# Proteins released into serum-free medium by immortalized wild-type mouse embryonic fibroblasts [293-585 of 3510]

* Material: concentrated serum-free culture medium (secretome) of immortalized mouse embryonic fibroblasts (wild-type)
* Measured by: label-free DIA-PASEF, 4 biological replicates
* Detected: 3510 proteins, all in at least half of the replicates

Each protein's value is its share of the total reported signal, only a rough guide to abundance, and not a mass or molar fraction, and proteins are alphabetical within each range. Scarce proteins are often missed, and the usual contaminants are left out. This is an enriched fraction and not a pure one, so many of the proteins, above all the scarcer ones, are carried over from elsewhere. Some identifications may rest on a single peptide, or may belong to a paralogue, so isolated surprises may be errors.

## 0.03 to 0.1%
* Aco2 – Aconitate hydratase, mitochondrial — known location: mitochondrion
* Acp1 – Low molecular weight phosphotyrosine protein phosphatase — known location: cytoplasm
* ACTR2 – Actin-related protein 2 — known location: cytoplasm and cytoskeleton
* Actr3 – Actin-related protein 3 — known location: cytoplasm and cytoskeleton
* Adam9 – Disintegrin and metalloproteinase domain-containing protein 9 — known location: cell membrane
* Adss2 – Adenylosuccinate synthetase isozyme 2 — known location: cytoplasm and mitochondrion
* Ahcy – Adenosylhomocysteinase — known location: cytoplasm and melanosome
* Ak2 – Adenylate kinase 2, mitochondrial — known location: mitochondrion
* Akr1a1 – Aldo-keto reductase family 1 member A1 — known location: cytoplasm and cytosol
* Anp32a – Acidic leucine-rich nuclear phosphoprotein 32 family member A — known location: nucleus and cytoplasm
* Anxa3 – Annexin A3
* Arpc1b – Actin-related protein 2/3 complex subunit 1B — known location: cytoplasm and cytoskeleton
* ARPC2 – Actin-related protein 2/3 complex subunit 2 — known location: cytoplasm and cytoskeleton
* Arpc3 – Actin-related protein 2/3 complex subunit 3 — known location: cytoplasm and cytoskeleton
* Asah1 – Acid ceramidase — known location: lysosome and secreted
* Axl – Tyrosine-protein kinase receptor UFO — known location: cell membrane
* B4galt1 – Beta-1,4-galactosyltransferase 1 — known location: Golgi and cell membrane
* C1s1 – Complement C1s-1 subcomponent — known location: secreted and cell surface
* Cant1 – Soluble calcium-activated nucleotidase 1 — known location: endoplasmic reticulum and Golgi
* Cap1 – Adenylyl cyclase-associated protein 1 — known location: cell membrane
* Capzb – F-actin-capping protein subunit beta — known location: cytoplasm and cytoskeleton
* Cbx3 – Chromobox protein homolog 3 — known location: nucleus
* Cct3 – T-complex protein 1 subunit gamma — known location: cytoplasm
* Cct8 – T-complex protein 1 subunit theta — known location: cytoplasm and cytoskeleton
* Cd109 – CD109 antigen — known location: cell membrane
* Cfh – Complement factor H — known location: secreted
* Cfl2 – Cofilin-2 — known location: nucleus and cytoplasm
* Clta – Clathrin light chain A — known location: cytoplasmic vesicle membrane and membrane
* Cltc – Clathrin heavy chain 1 — known location: cytoplasmic vesicle membrane and membrane
* Cnn2 – Calponin-2
* Coro1b – Coronin-1B — known location: cytoplasm and cytoskeleton
* Coro1c – Coronin-1C — known location: cell membrane and cell projection
* Cotl1 – Coactosin-like protein — known location: cytoplasm and cytoskeleton
* Cp – Ceruloplasmin — known location: secreted
* Csf1 – Macrophage colony-stimulating factor 1 — known location: cell membrane and secreted
* Csrp1 – Cysteine and glycine-rich protein 1 — known location: nucleus
* Ctbs – Di-N-acetylchitobiase — known location: lysosome
* Ctla2a – Protein CTLA-2-alpha — known location: secreted
* Cttn – Src substrate cortactin — known location: cytoplasm and cytoskeleton
* Cycs – Cytochrome c, somatic — known location: mitochondrion
* Dpysl2 – Dihydropyrimidinase-related protein 2 — known location: cytoplasm and cytosol
* Dpysl3 – Dihydropyrimidinase-related protein 3 — known location: cytoplasm and cell projection
* Dut – Deoxyuridine 5'-triphosphate nucleotidohydrolase — known location: nucleus
* Eef1d – Elongation factor 1-delta — known location: nucleus
* Eif2s3x – Eukaryotic translation initiation factor 2 subunit 3, X-linked — known location: cytoplasm and cytosol
* Eif3f – Eukaryotic translation initiation factor 3 subunit F — known location: cytoplasm
* Eif5a – Eukaryotic translation initiation factor 5A-1 — known location: cytoplasm and nucleus
* Erp44 – Endoplasmic reticulum resident protein 44 — known location: endoplasmic reticulum
* Esd – S-formylglutathione hydrolase — known location: cytoplasm and cytoplasmic vesicle
* ETF1 – Eukaryotic peptide chain release factor subunit 1 — known location: cytoplasm
* Ext1 – Exostosin-1 — known location: Golgi and endoplasmic reticulum
* Ext2 – Exostosin-2 — known location: Golgi and endoplasmic reticulum
* Ezr – Ezrin — known location: apical cell membrane and cell projection
* Fabp5 – Fatty acid-binding protein 5 — known location: cytoplasm and nucleus
* Fhl1 – Four and a half LIM domains protein 1 — known location: cytoplasm and nucleus
* Fkbp2 – Peptidyl-prolyl cis-trans isomerase FKBP2 — known location: endoplasmic reticulum
* G3bp2 – Ras GTPase-activating protein-binding protein 2 — known location: cytoplasm and stress granule
* Galnt10 – Polypeptide N-acetylgalactosaminyltransferase 10 — known location: Golgi
* Galnt2 – Polypeptide N-acetylgalactosaminyltransferase 2 — known location: Golgi and secreted
* Gfus – GDP-L-fucose synthase
* Glo1 – Lactoylglutathione lyase
* Gnptg – N-acetylglucosamine-1-phosphotransferase subunit gamma — known location: secreted and Golgi
* Gpi – Glucose-6-phosphate isomerase — known location: cytoplasm and secreted
* Grn – Progranulin — known location: secreted and lysosome
* Gsr – Glutathione reductase, mitochondrial — known location: mitochondrion and cytoplasm
* H2AC20 – Histone H2A type 2-C — known location: nucleus and chromosome
* Hars1 – Histidine--tRNA ligase, cytoplasmic — known location: cytoplasm
* Has1 – Hyaluronan synthase 1 — known location: membrane
* Hdgf – Hepatoma-derived growth factor — known location: nucleus and cytoplasm
* Hexb – Beta-hexosaminidase subunit beta — known location: lysosome and cytoplasmic vesicle
* Hint1 – Adenosine 5'-monophosphoramidase HINT1 — known location: cytoplasm and nucleus
* HMGB1 – High mobility group protein B1 — known location: nucleus and chromosome
* Hmgb2 – High mobility group protein B2 — known location: nucleus and chromosome
* Hnrnpa3 – Heterogeneous nuclear ribonucleoprotein A3 — known location: nucleus
* Hnrnpd – Heterogeneous nuclear ribonucleoprotein D0 — known location: nucleus and cytoplasm
* Hnrnpk – Heterogeneous nuclear ribonucleoprotein K — known location: cytoplasm and nucleus
* Hsp90aa1 – Heat shock protein HSP 90-alpha — known location: nucleus and cytoplasm
* Hspa13 – Heat shock 70 kDa protein 13 — known location: microsome and endoplasmic reticulum
* Ifnar2 – Interferon alpha/beta receptor 2 — known location: cell membrane and secreted
* Igfbp4 – Insulin-like growth factor-binding protein 4 — known location: secreted
* Il1rl1 – Interleukin-1 receptor-like 1 — known location: cell membrane and secreted
* Impa1 – Inositol monophosphatase 1 — known location: cytoplasm
* Iqgap1 – Ras GTPase-activating-like protein IQGAP1 — known location: cell membrane and nucleus
* Itga3 – Integrin alpha-3 — known location: cell membrane and cell projection
* Kars1 – Lysine--tRNA ligase — known location: cytoplasm and cytosol
* Kpnb1 – Importin subunit beta-1 — known location: cytoplasm and nucleus
* Lasp1 – LIM and SH3 domain protein 1 — known location: cytoplasm and cell cortex
* Lgmn – Legumain — known location: lysosome
* Loxl1 – Lysyl oxidase homolog 1 — known location: secreted and extracellular space
* Loxl4 – Lysyl oxidase homolog 4 — known location: secreted and extracellular space
* Lrp1 – Prolow-density lipoprotein receptor-related protein 1 — known location: cell membrane and membrane
* Ltbp1 – Latent-transforming growth factor beta-binding protein 1 — known location: secreted and extracellular space
* Ly9 – T-lymphocyte surface antigen Ly-9 — known location: membrane and cell membrane
* Man2b1 – Lysosomal alpha-mannosidase — known location: lysosome
* Manf – Mesencephalic astrocyte-derived neurotrophic factor — known location: secreted and endoplasmic reticulum
* Map2k1 – Dual specificity mitogen-activated protein kinase kinase 1 — known location: cytoplasm and cytoskeleton
* Mc3r – Melanocortin receptor 3 — known location: cell membrane
* Mdc1 – Mediator of DNA damage checkpoint protein 1 — known location: nucleus and chromosome
* Mtcl2 – Microtubule cross-linking factor 2 — known location: secreted and cytoplasm
* Mvp – Major vault protein — known location: cytoplasm and nucleus
* Myh10 – Myosin-10 — known location: cell projection and lamellipodium
* Myh9 – Myosin-9 — known location: cytoplasm and cytoskeleton
* Naca – Nascent polypeptide-associated complex subunit alpha, muscle-specific form — known location: cytoplasm and nucleus
* Nap1l1 – Nucleosome assembly protein 1-like 1 — known location: nucleus and cytoplasm
* Nat2 – Arylamine N-acetyltransferase 2 — known location: cytoplasm
* Nenf – Neudesin — known location: secreted and extracellular space
* Npepps – Puromycin-sensitive aminopeptidase — known location: cytoplasm and cytosol
* Otub1 – Ubiquitin thioesterase OTUB1 — known location: cytoplasm
* Pa2g4 – Proliferation-associated protein 2G4 — known location: cytoplasm and nucleus
* Pafah1b1 – Platelet-activating factor acetylhydrolase IB subunit beta — known location: cytoplasm and cytoskeleton
* Park7 – Parkinson disease protein 7 homolog — known location: cell membrane and cytoplasm
* Pcbp1 – Poly(rC)-binding protein 1 — known location: nucleus and cytoplasm
* Pcna – Proliferating cell nuclear antigen — known location: nucleus
* Pdap1 – 28 kDa heat- and acid-stable phosphoprotein
* Pdia6 – Protein disulfide-isomerase A6 — known location: endoplasmic reticulum and cell membrane
* Pfas – Phosphoribosylformylglycinamidine synthase — known location: cytoplasm
* Pgls – 6-phosphogluconolactonase — known location: cytoplasm
* Plec – Plectin — known location: cytoplasm and cytoskeleton
* Pnp – Purine nucleoside phosphorylase — known location: cytoplasm
* Ppa1 – Inorganic pyrophosphatase — known location: cytoplasm
* Ppid – Peptidyl-prolyl cis-trans isomerase D — known location: cytoplasm and nucleus
* Prdx3 – Thioredoxin-dependent peroxide reductase, mitochondrial — known location: mitochondrion and cytoplasm
* Prdx5 – Peroxiredoxin-5, mitochondrial — known location: mitochondrion and cytoplasm
* Prep – Prolyl endopeptidase — known location: cytoplasm
* Prmt1 – Protein arginine N-methyltransferase 1 — known location: nucleus and nucleoplasm
* Psma2 – Proteasome subunit alpha type-2 — known location: cytoplasm and nucleus
* Psmb3 – Proteasome subunit beta type-3 — known location: cytoplasm and nucleus
* PTGES3 – Prostaglandin E synthase 3 — known location: cytoplasm
* Ptk7 – Inactive tyrosine-protein kinase 7 — known location: membrane and cell junction
* Ptprk – Receptor-type tyrosine-protein phosphatase kappa — known location: membrane
* Pwwp2a – PWWP domain-containing protein 2A — known location: nucleus
* Rad23b – UV excision repair protein RAD23 homolog B — known location: nucleus and cytoplasm
* Rcn3 – Reticulocalbin-3 — known location: endoplasmic reticulum
* Rnh1 – Ribonuclease inhibitor — known location: cytoplasm and nucleus
* Rpl10 – Large ribosomal subunit protein uL16 — known location: cytoplasm
* Rpl19 – Large ribosomal subunit protein eL19 — known location: cytoplasm
* Rpl21 – Large ribosomal subunit protein eL21 — known location: cytoplasm and cytosol
* Rpl22 – Large ribosomal subunit protein eL22 — known location: cytoplasm
* RPL24 – Large ribosomal subunit protein eL24 — known location: cytoplasm
* Rpl28 – Large ribosomal subunit protein eL28 — known location: cytoplasm
* Rpl29 – Large ribosomal subunit protein eL29 — known location: cytoplasm
* Rpl31 – Large ribosomal subunit protein eL31 — known location: cytoplasm
* RPL35 – Large ribosomal subunit protein uL29 — known location: cytoplasm
* Rpl35a – Large ribosomal subunit protein eL33 — known location: cytoplasm
* Rpl36 – Large ribosomal subunit protein eL36 — known location: cytoplasm and cytosol
* Rpl36a – Large ribosomal subunit protein eL42 — known location: cytoplasm
* Rpl9 – Large ribosomal subunit protein uL6 — known location: cytoplasm
* Rplp2 – Large ribosomal subunit protein P2
* Rps10 – Small ribosomal subunit protein eS10 — known location: cytoplasm and nucleus
* Rps13 – Small ribosomal subunit protein uS15 — known location: cytoplasm and nucleus
* Rps20 – Small ribosomal subunit protein uS10 — known location: cytoplasm
* Rps26 – Small ribosomal subunit protein eS26 — known location: cytoplasm and cytosol
* Rps27l – Small ribosomal subunit protein eS27-like
* Rsu1 – Ras suppressor protein 1
* Sec23b – Protein transport protein Sec23B — known location: cytoplasmic vesicle and copii-coated vesicle membrane
* Sema3e – Semaphorin-3E — known location: secreted
* Shmt2 – Serine hydroxymethyltransferase, mitochondrial — known location: mitochondrion and cytoplasm
* Snrpd3 – Small nuclear ribonucleoprotein Sm D3 — known location: cytoplasm and cytosol
* Sptan1 – Spectrin alpha chain, non-erythrocytic 1 — known location: cytoplasm and cytoskeleton
* Sptbn1 – Spectrin beta chain, non-erythrocytic 1 — known location: cytoplasm and cytoskeleton
* Srm – Spermidine synthase
* SRSF2 – Serine/arginine-rich splicing factor 2 — known location: nucleus and nucleoplasm
* Srsf3 – Serine/arginine-rich splicing factor 3 — known location: nucleus and cytoplasm
* Srsf6 – Serine/arginine-rich splicing factor 6 — known location: nucleus
* SRSF7 – Serine/arginine-rich splicing factor 7 — known location: nucleus and cytoplasm
* St13 – Hsc70-interacting protein — known location: cytoplasm
* Stip1 – Stress-induced-phosphoprotein 1 — known location: cytoplasm and nucleus
* SUMO2 – Small ubiquitin-related modifier 2 — known location: nucleus and pml body
* Syncrip – Heterogeneous nuclear ribonucleoprotein Q — known location: nucleus and nucleoplasm
* Tagln – Transgelin — known location: cytoplasm
* Taldo1 – Transaldolase — known location: nucleus and cytoplasm
* Tars1 – Threonine--tRNA ligase 1, cytoplasmic — known location: cytoplasm
* Thbs1 – Thrombospondin-1 — known location: secreted and cell surface
* Tnfrsf12a – Tumor necrosis factor receptor superfamily member 12A — known location: membrane
* Tubb2a – Tubulin beta-2A chain — known location: cytoplasm and cytoskeleton
* Tubb4b – Tubulin beta-4B chain — known location: cytoplasm and cytoskeleton
* Tubb5 – Tubulin beta-5 chain — known location: cytoplasm and cytoskeleton
* Txndc17 – Thioredoxin domain-containing protein 17 — known location: cytoplasm
* Uap1l1 – UDP-N-acetylhexosamine pyrophosphorylase-like protein 1
* Ube2d3 – Ubiquitin-conjugating enzyme E2 D3 — known location: cell membrane and endosome membrane
* Ube2i – SUMO-conjugating enzyme UBC9 — known location: nucleus and cytoplasm
* Ube2v2 – Ubiquitin-conjugating enzyme E2 variant 2
* Vps35 – Vacuolar protein sorting-associated protein 35 — known location: cytoplasm and membrane
* Wipf1 – WAS/WASL-interacting protein family member 1 — known location: cytoplasmic vesicle and cytoplasm
* Xrn2 – 5'-3' exoribonuclease 2 — known location: nucleus and nucleolus
* Yipf3 – Protein YIPF3 — known location: cell membrane and Golgi

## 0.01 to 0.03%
* Aars1 – Alanine--tRNA ligase, cytoplasmic — known location: cytoplasm and nucleus
* Acot7 – Cytosolic acyl coenzyme A thioester hydrolase — known location: cytoplasm and cytosol
* Adam10 – Disintegrin and metalloproteinase domain-containing protein 10 — known location: cell membrane and Golgi
* Akr1b1 – Aldo-keto reductase family 1 member B1 — known location: cytoplasm
* Angptl2 – Angiopoietin-related protein 2 — known location: secreted
* Anxa5 – Annexin A5
* Ap2b1 – AP-2 complex subunit beta — known location: cell membrane and membrane
* Arcn1 – Coatomer subunit delta — known location: cytoplasm and Golgi
* Arf1 – ADP-ribosylation factor 1 — known location: Golgi and synapse
* Arhgdib – Rho GDP-dissociation inhibitor 2 — known location: cytoplasm and cytosol
* Arsa – Arylsulfatase A — known location: endoplasmic reticulum and lysosome
* Cand1 – Cullin-associated NEDD8-dissociated protein 1 — known location: cytoplasm and nucleus
* Casp3 – Caspase-3 — known location: cytoplasm
* Cct4 – T-complex protein 1 subunit delta — known location: cytoplasm and melanosome
* Cct6a – T-complex protein 1 subunit zeta — known location: cytoplasm
* Cdk1 – Cyclin-dependent kinase 1 — known location: nucleus and cytoplasm
* Clic1 – Chloride intracellular channel protein 1 — known location: nucleus and cytoplasm
* Cmpk1 – UMP-CMP kinase — known location: nucleus and cytoplasm
* Cnbp – CCHC-type zinc finger nucleic acid binding protein — known location: nucleus and cytoplasm
* Cnn1 – Calponin-1
* Cops6 – COP9 signalosome complex subunit 6 — known location: cytoplasm and nucleus
* Cuta – Protein CutA
* Cyfip1 – Cytoplasmic FMR1-interacting protein 1 — known location: cytoplasm and perinuclear region
* Dab2 – Disabled homolog 2 — known location: cytoplasmic vesicle and clathrin-coated vesicle membrane
* Ddt – D-dopachrome decarboxylase — known location: cytoplasm
* DES – Desmin — known location: cytoplasm and myofibril
* Dhfr – Dihydrofolate reductase — known location: mitochondrion and cytoplasm
* EIF2S1 – Eukaryotic translation initiation factor 2 subunit 1 — known location: cytoplasm and stress granule
* Eif3a – Eukaryotic translation initiation factor 3 subunit A — known location: cytoplasm and cytoskeleton
* Eif3b – Eukaryotic translation initiation factor 3 subunit B — known location: cytoplasm and stress granule
* Eif3k – Eukaryotic translation initiation factor 3 subunit K — known location: nucleus and cytoplasm
* Eif4a3 – Eukaryotic initiation factor 4A-III — known location: nucleus and cytoplasm
* Eif4h – Eukaryotic translation initiation factor 4H — known location: cytoplasm and perinuclear region
* Eif6 – Eukaryotic translation initiation factor 6 — known location: cytoplasm and nucleus
* Elavl1 – ELAV-like protein 1 — known location: cytoplasm and nucleus
* Elob – Elongin-B — known location: nucleus
* Epdr1 – Mammalian ependymin-related protein 1 — known location: lysosome and secreted
* Erh – Enhancer of rudimentary homolog — known location: nucleus
* Extl2 – Exostosin-like 2 — known location: endoplasmic reticulum
* Fasn – Fatty acid synthase — known location: cytoplasm and melanosome
* Fus – RNA-binding protein FUS — known location: nucleus
* Ggh – Gamma-glutamyl hydrolase — known location: secreted and extracellular space
* Gns – N-acetylglucosamine-6-sulfatase — known location: lysosome
* Gpc4 – Glypican-4 — known location: cell membrane and secreted
* Gss – Glutathione synthetase
* H2-D1 – H-2 class I histocompatibility antigen, D-B alpha chain — known location: membrane
* Hexa – Beta-hexosaminidase subunit alpha — known location: lysosome
* Hnrnpc – Heterogeneous nuclear ribonucleoproteins C1/C2 — known location: nucleus
* Hprt1 – Hypoxanthine-guanine phosphoribosyltransferase — known location: cytoplasm
* Ipo9 – Importin-9 — known location: cytoplasm and nucleus
* Iqgap2 – Ras GTPase-activating-like protein IQGAP2
* Lamb2 – Laminin subunit beta-2 — known location: secreted and extracellular space
* Lsm3 – U6 snRNA-associated Sm-like protein LSm3 — known location: nucleus
* Lta4h – Leukotriene A-4 hydrolase — known location: cytoplasm
* Lztr1 – Leucine-zipper-like transcriptional regulator 1 — known location: endomembrane system and recycling endosome
* Macf1 – Microtubule-actin cross-linking factor 1, isoforms 1/2/3/4 — known location: cytoplasm and cytoskeleton
* Man2b2 – Epididymis-specific alpha-mannosidase — known location: secreted
* Mapk1 – Mitogen-activated protein kinase 1 — known location: cytoplasm and cytoskeleton
* Matn2 – Matrilin-2 — known location: secreted
* Me1 – NADP-dependent malic enzyme — known location: cytoplasm
* Minpp1 – Multiple inositol polyphosphate phosphatase 1 — known location: endoplasmic reticulum and secreted
* N/A – MLV-related proviral Env polyprotein — known location: virion membrane and cell membrane
* Nars1 – Asparagine--tRNA ligase, cytoplasmic — known location: cytoplasm
* Neo1 – Neogenin — known location: cell membrane
* Niban2 – Protein Niban 2 — known location: cytoplasm and cytosol
* Nudc – Nuclear migration protein nudC — known location: cytoplasm and cytoskeleton
* Nutf2 – Nuclear transport factor 2 — known location: cytoplasm and cytosol
* Oaf – Out at first protein homolog
* Oxct1 – Succinyl-CoA:3-ketoacid coenzyme A transferase 1, mitochondrial — known location: mitochondrion
* P4ha2 – Prolyl 4-hydroxylase subunit alpha-2 — known location: endoplasmic reticulum
* Pcbp2 – Poly(rC)-binding protein 2 — known location: nucleus and cytoplasm
* Pdia4 – Protein disulfide-isomerase A4 — known location: endoplasmic reticulum and melanosome
* Pgm1 – Phosphoglucomutase-1 — known location: cytoplasm
* Plod3 – Multifunctional procollagen lysine hydroxylase and glycosyltransferase LH3 — known location: rough endoplasmic reticulum and endoplasmic reticulum
* Prl7c1 – Prolactin-7C1 — known location: secreted
* Psmd11 – 26S proteasome non-ATPase regulatory subunit 11
* Psmd13 – 26S proteasome non-ATPase regulatory subunit 13
* Psmd14 – 26S proteasome non-ATPase regulatory subunit 14
* Psme1 – Proteasome activator complex subunit 1
* Ptgfrn – Prostaglandin F2 receptor negative regulator — known location: endoplasmic reticulum and Golgi
* Ptpa – Serine/threonine-protein phosphatase 2A activator — known location: cytoplasm and nucleus
* Pus7 – Pseudouridylate synthase 7 homolog — known location: nucleus
* Rab7a – Ras-related protein Rab-7a — known location: cytoplasmic vesicle and phagosome membrane
* Rbmxl1 – RNA binding motif protein, X-linked-like-1 — known location: nucleus
* Rpl32 – Large ribosomal subunit protein eL32 — known location: cytoplasm
* Rps12 – Small ribosomal subunit protein eS12 — known location: nucleus and nucleolus
* Sdcbp – Syntenin-1 — known location: cell junction and focal adhesion
* Septin9 – Septin-9 — known location: cytoplasm and cytoskeleton
* Serbp1 – SERPINE1 mRNA-binding protein 1 — known location: cytoplasm and nucleus
* Sf3b3 – Splicing factor 3B subunit 3 — known location: nucleus
* Slc38a10 – Solute carrier family 38 member 10 — known location: membrane
* Slpi – Antileukoproteinase — known location: secreted
* Sri – Sorcin — known location: cytoplasm and sarcoplasmic reticulum membrane
* Stmn1 – Stathmin — known location: cytoplasm and cytoskeleton
* Sub1 – Activated RNA polymerase II transcriptional coactivator p15 — known location: nucleus
* Tcp1 – T-complex protein 1 subunit alpha — known location: cytoplasm and cytosol
* Tgfbr3 – Transforming growth factor beta receptor type 3 — known location: cell membrane and secreted
* Tmpo – Lamina-associated polypeptide 2, isoforms alpha/zeta — known location: nucleus and chromosome
* Txnl1 – Thioredoxin-like protein 1 — known location: cytoplasm and nucleus
* Uba3 – NEDD8-activating enzyme E1 catalytic subunit
* UBE2K – Ubiquitin-conjugating enzyme E2 K — known location: cytoplasm
* Usp14 – Ubiquitin carboxyl-terminal hydrolase 14 — known location: cytoplasm and cell membrane
* Vcam1 – Vascular cell adhesion protein 1 — known location: cell membrane and secreted
* Vps26a – Vacuolar protein sorting-associated protein 26A — known location: cytoplasm and endosome membrane
* VPS28 – Vacuolar protein sorting-associated protein 28 homolog — known location: cell membrane and late endosome membrane
* Ybx3 – Y-box-binding protein 3 — known location: cytoplasm and nucleus
* Zyx – Zyxin — known location: cytoplasm and cytoskeleton